**Caenorhabditis elegans fars-2 (phenylalanine--tRNA ligase) [G5ECI8]**

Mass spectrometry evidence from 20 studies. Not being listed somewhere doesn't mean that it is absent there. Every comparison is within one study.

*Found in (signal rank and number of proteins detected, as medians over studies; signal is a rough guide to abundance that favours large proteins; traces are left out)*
young adult [rank 1600 of 5200 (2 studies, 930 to 2300)]
whole animal [rank 1600 of 4700 (4 studies, 1300 to 2000)]
intestine [rank 1100 of 1800 (1 study)]
whole body [rank 2100 of 5100 (5 studies, 1200 to 2200)]
whole organism [rank 1900 of 4100 (6 studies, 1400 to 2400)]
larva [rank 1700 of 3300 (1 study)]
gonad [rank 1600 of 2500 (1 study)]
dauer larva [rank 2200 of 3100 (1 study)]

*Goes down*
insoluble protein aggregates from Caenorhabditis elegans; day 6 vs day 0, wild type: 1.7x (n=3)

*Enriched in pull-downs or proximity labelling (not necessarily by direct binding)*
streptavidin pull-downs from Caenorhabditis elegans worms; UFD-3 TurboID pull-down vs no TurboID control: quantified only in UFD-3 TurboID (n=3)